**Chlorocebus sabaeus CDK7 – Cyclin dependent kinase 7 [A0A0D9RTG8]**

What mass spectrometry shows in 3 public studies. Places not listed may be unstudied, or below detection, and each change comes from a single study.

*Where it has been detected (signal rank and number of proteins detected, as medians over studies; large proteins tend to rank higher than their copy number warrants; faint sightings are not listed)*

- COS-7 cells | rank 2500 of 7900 (1 study)
- Vero E6 cells (Chlorocebus sabaeus with Severe acute respiratory syndrome coronavirus 2) | rank 2300 of 5200 (2 studies, 610 to 3900)
- Vero E6 cells | rank 2500 of 5100 (2 studies, 1000 to 4000)